## CCAR1 (Cell division cycle and apoptosis regulator 1), Equus caballus

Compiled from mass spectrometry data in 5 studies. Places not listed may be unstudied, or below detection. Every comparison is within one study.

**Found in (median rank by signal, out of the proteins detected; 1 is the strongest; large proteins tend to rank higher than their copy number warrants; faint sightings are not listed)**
• endometrium	rank 560 of 2000 (1 study)
• myofibroblasts	rank 1400 of 3200 (1 study)
• articular cartilage	rank 1900 of 3000 (1 study)
• superficial digital flexor tendon	rank 2400 of 4600 (1 study)
• right atrium	rank 2500 of 4800 (1 study)
• right ventricle	rank 2500 of 4600 (1 study)
• left ventricle	rank 2500 of 4500 (1 study)
• left atrium	rank 2700 of 4500 (1 study)
• common digital extensor tendon	rank 2500 of 3800 (1 study)
• deep digital flexor tendon	rank 2600 of 3900 (1 study)